Cdc6, Cell division control protein 6 homolog in Mus musculus

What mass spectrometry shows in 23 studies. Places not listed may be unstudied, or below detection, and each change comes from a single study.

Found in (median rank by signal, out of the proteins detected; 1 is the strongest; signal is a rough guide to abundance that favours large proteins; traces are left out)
* fetal liver HSPCs — #1700 of 3800 (1 study)
* MIN6 cells — #3500 of 8300 (1 study)
* activated CD4+ T cells — #2900 of 4800 (1 study)
* NIH-3T3 cells — #3700 of 6800 (1 study)
* embryonic stem cells — #3700 of 6600 (6 studies, 2400 to 4700)
* CD8+ T cells — #4300 of 6800 (1 study)
* spleen — #5400 of 8300 (2 studies, 4800 to 6000)

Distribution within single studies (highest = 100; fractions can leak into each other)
* blastocyst 100, morula 62, 8-cell embryo 51, late 2-cell embryo 27

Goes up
* primary B cells from mouse lymph nodes | activated vs naive | quantified only in Activated control (n=3)
* CD19+ B cells sorted from lymph nodes of adult C57BL/6 mice | LPS and IL-4 (24 h) vs naive | quantified only in LPS + IL-4 (n=3)
* B cells purified from lymph nodes of adult C57BL/6 mice | anti-IgM + IL-4 (40 h) vs naive | quantified only in IgM + IL-4 (n=3)
* primary CD4+ T cells from mice transduced with an empty vector | CD3/CD28 activation for 24 h vs non-stimulated, empty vector | quantified only in Control 24 h (n=4)
* primary CD4+ T cells from mice transduced with an empty vector | CD3/CD28 activation for 48 h vs non-stimulated, empty vector | quantified only in Control 48 h (n=4)
* CD8+ T cells from wild-type mice | CD3/CD28 stimulation for 48 h vs not stimulated, Foxk1 knockout | quantified only in KO 48 h (n=4)
* mouse embryonic stem cells (E14TG2a) differentiated towards epiblast-like cells | 24 h of epiblast-like cell induction vs untreated | 2x (n=4)
* mouse Hepa1-6 hepatoma cells | 6-AN/Cys@ZIF-8 (24 h) vs untreated | 2.8x (n=4)
* Lin-negative leukemia stem cells sorted from spleens of leukemic mice | Slc6a6 (TauT) knockout vs wild type | 1.7x (n=5)

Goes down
* primary B cells from mouse lymph nodes, activated in culture | rapamycin vs no rapamycin, both with anti-IgM + anti-CD40 + IL-4 | 23x (n=3)
* tibial bone marrow of adult male C57BL/6JCrl mice | adenine-induced chronic kidney disease vs control diet, both vehicle-treated | 1.7x (n=5)
* mouse EPP2 pancreatic cancer cells with doxycycline-induced Cas9 | Ctu1 knockout vs control, both with 50 nM rapamycin | 1.7x (n=5)
* mouse EPP2 pancreatic cancer cells with doxycycline-induced Cas9 | 50 nM rapamycin (40 h) vs DMSO in Ctu1 knockout cells | 2.9x (n=5)
* spleen of C57BL/6J mice | 4 weeks vs 1 week of age | 1.5x (n=10)
* splenic B cells from adult C57BL/6J mice | fluvastatin pre-treatment vs none, both LPS + IL-4 in normal medium | 3.3x (n=4)
* splenic B cells from adult C57BL/6J mice | fluvastatin pre-treatment vs none, both LPS + IL-4 in cholesterol-free medium | 5.3x (n=4)

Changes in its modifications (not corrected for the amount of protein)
* S55 phosphorylation (O89033): ULK1/ULK2 double knockout mouse embryonic fibroblasts | HBSS starvation (1 h) vs fed DMEM, in ULK1-re-expressing cells | 1.7x lower (n=5)
* S55 phosphorylation (O89033): mouse NIH3T3 cell clones stably expressing human Erk1 | day 3 vs day 1 after plating, Erk1 R84H | 5x lower (n=3)
* S72 phosphorylation (O89033): mouse embryonic stem cells (E14TG2a) differentiated towards epiblast-like cells | 72 h of epiblast-like cell induction vs untreated | 3.7x lower (n=4)
* S75 phosphorylation (O89033): mouse embryonic stem cells (E14TG2a) differentiated towards epiblast-like cells | 72 h of epiblast-like cell induction vs untreated | 3.4x lower (n=4)